Arabidopsis thaliana GATA28 GATA transcription factor 28

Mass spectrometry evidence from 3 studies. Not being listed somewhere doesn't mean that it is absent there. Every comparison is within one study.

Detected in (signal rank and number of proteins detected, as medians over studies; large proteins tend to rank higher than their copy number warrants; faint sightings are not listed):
* seedling  #3300 of 5800 (1 study)
* whole plant  #7200 of 10000 (1 study)

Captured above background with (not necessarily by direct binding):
* VRN1-FLAG line #37 IP vs IP in wild type without the transgene, in anti-FLAG immunoprecipitates from crosslinked nuclei of Arabidopsis thaliana seedlings: 4.1-fold (n=2)